# Homo sapiens Early estrogen-induced gene 1 protein (EEIG1)

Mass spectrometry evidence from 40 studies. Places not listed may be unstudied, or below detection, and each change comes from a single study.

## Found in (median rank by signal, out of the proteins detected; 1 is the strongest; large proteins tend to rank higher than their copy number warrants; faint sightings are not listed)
HCCLM3 cells [#2200 of 5800 (1 study)]
melanoma cells [#2600 of 7400 (1 study)]
CD8+ T cells [#1400 of 2100 (1 study)]
adrenal gland [#2600 of 6300 (1 study)]
Hs 578T cells [#2500 of 5500 (1 study)]
breast tumor [#3000 of 4900 (1 study)]
memory T cells [#3200 of 5500 (1 study)]
MCF7 cells [#3600 of 5900 (4 studies, 830 to 4300)]
naive T cells [#3600 of 5400 (1 study)]
skin organoid epidermis [#4200 of 7100 (1 study)]
A-498 cells [#4400 of 7400 (1 study)]
esophagus [#4000 of 6000 (1 study)]
intestinal organoid monolayers (Homo sapiens with microbial community) [#4300 of 6300 (1 study)]
PANC-1 cells [#4900 of 7500 (2 studies, 4500 to 5300)]
renal proximal tubular epithelial cells [#5000 of 7500 (1 study)]
renal proximal tubular epithelial cells (Homo sapiens with BK polyomavirus) [#5100 of 7500 (1 study)]
MCF7 and T47D cells [#5100 of 7400 (1 study)]
SK-MEL-28 cells [#7000 of 11000 (1 study)]
MDA-MB-468 cells [#7300 of 11000 (1 study)]

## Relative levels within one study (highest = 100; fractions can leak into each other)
MCF7 cells 100, HCC70 cells 45, HCC1954 cells 36, HCC1937 cells 34, down to BT-549 cells 22
HCC1419 cells 100, MCF7 cells 41, T47D cells 34, HCC1143 cells 19, down to SUM149PT cells 13
SUM185PE cells 100, HCC1937 cells 57, MDA-MB-468 cells 51, MDA-MB-453 cells 50, down to MDA-MB-231 cells 41
TALL-104 cells 100, ALL-SIL cells 58, MOLT-16 cells 54, CCRF-HSB-2 cells 54, down to 380 cells 5

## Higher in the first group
osteogenic induction for 14 days vs growth medium (day 0), control shRNA cells [human ASC/TERT1 adipose-derived mesenchymal stem cells carrying a control shRNA vector]: 4.7× (n=3)
hydroxychloroquine vs water control [human MIA PaCa-2 pancreatic cancer cells]: quantified only in HCQ (n=3)
day 3 vs day 0 of neuronal induction, 2D culture [human ReNcell neural stem cells differentiated into neurons]: 2.6× (n=2)
day 8 vs day 0 of neuronal induction, 2D culture [human ReNcell neural stem cells differentiated into neurons]: 2.8× (n=2)
day 18 vs day 0 of neuronal induction, 2D culture [human ReNcell neural stem cells differentiated into neurons]: 3.2× (n=2)
day 3 vs day 0 of neuronal induction, 3D culture [human ReNcell neural stem cells differentiated into neurons]: 2.2× (n=2); this study has 2 more such comparisons
10 µM TCBPA vs DMSO (4 days) [in vitro differentiated human SGBS adipocytes]: 1.8× (n=4)
differentiation for 10 days vs undifferentiated, wild type [human SH-SY5Y neuroblastoma cells]: 1.9× (n=3)

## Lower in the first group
EBV infection (2 days) vs uninfected [primary B cells isolated from human peripheral blood and cultured]: 2× (n=3)
EBV infection (4 days) vs uninfected [primary B cells isolated from human peripheral blood and cultured]: 2.2× (n=3)
EBV infection (7 days) vs uninfected [primary B cells isolated from human peripheral blood and cultured]: 1.9× (n=3)
EBV infection (14 days) vs uninfected [primary B cells isolated from human peripheral blood and cultured]: 1.8× (n=3)
embryoid body differentiation vs undifferentiated stem cells [embryoid bodies differentiated from human H9 embryonic stem cells vs human H9 embryonic stem cells]: 1.7× (n=3)
MG132 (from 2 h after infection) vs no MG132, in vaccinia virus infection at 12 h [human HFFF-TERT fibroblasts]: 1.3× (n=3)
iPSC 201B7 vs parental dermal fibroblasts [human induced pluripotent stem cells 201B7 vs human dermal fibroblasts HDF1388 in culture]: quantified only in Fibroblasts (n=3)
stimulation (anti-CD3/CD28, IL-12, IL-18, 18 h) vs IL-2 only [IL-2 expanded human MAIT cells isolated from blood and cultured]: 3.5× (n=4)
STARD7 shRNA knockdown vs control shRNA [human MCF7 breast cancer cells]: 3.3× (n=3)
long-term estrogen-deprived (LTED) vs parental, both serum-starved and unstimulated [human MCF7 breast cancer cells]: 5.6× (n=3)
long-term estrogen-deprived (LTED) cells in their own estrogen-free medium vs parental cells in normal medium [human MCF7 breast cancer cells]: 1.6× (n=3)
E14 (1 µM, 18 h) vs DMSO [human MM.1S multiple myeloma cells]: 1.7× (n=4)
vvDD-IL15 vaccinia virus infection vs mock [human PANC-1 pancreatic carcinoma cells]: 1.3× (n=4)
PRLX-93936 (500 nM, 10 h) vs DMSO [human PANC-1 pancreatic cancer cells]: 1.5× (n=3)

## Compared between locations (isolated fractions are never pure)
nucleus vs cytosol, resting cells [Homo sapiens CD4+ T cells]: 1.5× lower (n=3)
membrane/organelle fraction vs cytosol, resting cells [Homo sapiens CD4+ T cells]: 1.6× lower (n=3)

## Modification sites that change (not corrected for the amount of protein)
S182 phosphorylation (Q5T9C2): vvDD-IL2 vaccinia virus infection vs mock [human PANC-1 pancreatic carcinoma cells]: 1.4× lower (n=4)
S204 phosphorylation (Q5T9C2): 10% serum (10 min) vs untreated [human ML-1 cells]: 35× higher (n=4)
S251 phosphorylation (Q5T9C2): 10% serum (10 min) vs untreated [human ML-1 cells]: 1.6× higher (n=4)
S311 phosphorylation (Q5T9C2): 10% serum (10 min) vs untreated [human BT-474 cells]: 2.6× higher (n=4)
S311 phosphorylation (Q5T9C2): 10% serum (10 min) vs untreated [human cardiac myocytes (HCM) in culture]: 4× higher (n=4)
S311 phosphorylation (Q5T9C2): 10% serum (10 min) vs untreated [human DLD-1 cells]: 25× higher (n=4)
S311 phosphorylation (Q5T9C2): 10% serum (10 min) vs untreated [human HaCaT cells]: 5.7× higher (n=4)
S311 phosphorylation (Q5T9C2): LB-100 (4 µM, 12 h) vs untreated [human SW-480 colorectal adenocarcinoma cells]: quantified only in LB-100 (n=4)
S359 phosphorylation (Q5T9C2): 10% serum (10 min) vs untreated [human BT-474 cells]: 2.5× lower (n=4)
S373 phosphorylation (Q5T9C2): 10% serum (10 min) vs untreated [human cardiac myocytes (HCM) in culture]: 3.3× higher (n=4)
S373 phosphorylation (Q5T9C2): 10% serum (10 min) vs untreated [human DLD-1 cells]: 1.5× higher (n=4)
S373 phosphorylation (Q5T9C2): SCF (8 min) vs untreated [human skin-derived mast cells cultured from skin]: 3.1× higher (n=3)
S373 phosphorylation (Q5T9C2): SCF (30 min) vs untreated [human skin-derived mast cells cultured from skin]: 2.9× higher (n=3)
S373 phosphorylation (Q5T9C2): SCF (8 min) vs untreated [human skin-derived mast cells cultured from foreskin tissue]: 3.1× higher (n=3)
S373 phosphorylation (Q5T9C2): SCF (30 min) vs untreated [human skin-derived mast cells cultured from foreskin tissue]: 2.9× higher (n=3)
T191 phosphorylation (Q5T9C2): 10% serum (10 min) vs untreated [human cardiac myocytes (HCM) in culture]: 20× higher (n=4)
T261 phosphorylation (Q5T9C2): 10% serum (10 min) vs untreated [human BT-474 cells]: 1.9× lower (n=4)